== ttr-47 – TransThyretin-Related family domain, Caenorhabditis elegans [O61977] ==

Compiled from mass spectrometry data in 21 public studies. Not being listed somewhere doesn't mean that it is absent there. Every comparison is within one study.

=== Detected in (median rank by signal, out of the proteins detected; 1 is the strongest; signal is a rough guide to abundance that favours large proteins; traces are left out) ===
- whole worm | no. 470 of 1400 (1 study)
- whole body | no. 1100 of 5100 (5 studies, 460 to 1200)
- dauer larva | no. 940 of 3100 (1 study)
- adult worm | no. 1200 of 2100 (1 study)
- larva | no. 1500 of 3300 (1 study)
- whole organism | no. 1700 of 3800 (5 studies, 870 to 2400)
- gonad | no. 1600 of 2700 (1 study)
- whole animal | no. 2500 of 4700 (4 studies, 890 to 3300)
- young adult | no. 3300 of 5200 (2 studies, 2900 to 3700)

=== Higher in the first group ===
- adult day 10 vs adult day 1 — single whole adult Caenorhabditis elegans worms — 6.4× (n=10)
- adult day 5 vs adult day 1 — single whole adult Caenorhabditis elegans worms — 6.3× (n=11)
- UV-B (60 mJ/cm2, 6 h) vs mock treatment — whole L1 larvae of Caenorhabditis elegans lin-52(n771) mutants — 2× (n=5)
- daf-2(e1370) vs wild type, both at day 15 of adulthood — whole adult C. elegans worms — 19× (n=4)
- adult day 12 vs adult day 2, both control RNAi — whole adult Caenorhabditis elegans worms fed E. coli HT115 — 1.9× (n=5)

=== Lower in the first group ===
- mobility class C vs mobility class A — single whole aged Caenorhabditis elegans worms — 5× (n=10)
- mobility class C vs mobility class B — single whole aged Caenorhabditis elegans worms — 4.9× (n=10)
- L3 larvae (exiting dauer) vs dauer larvae — whole daf-2(e1370) mutant Caenorhabditis elegans larvae — 3.7× (n=3)
- day 15 vs day 1 of adulthood, wild type — whole adult C. elegans worms — 1.8× (n=4)
- 200 µg/mL silica nanoparticles vs water mock control — whole 4-day-old adult Caenorhabditis elegans EG1285 unc-47p::GFP GABAergic reporter worms — 1.8× (n=6)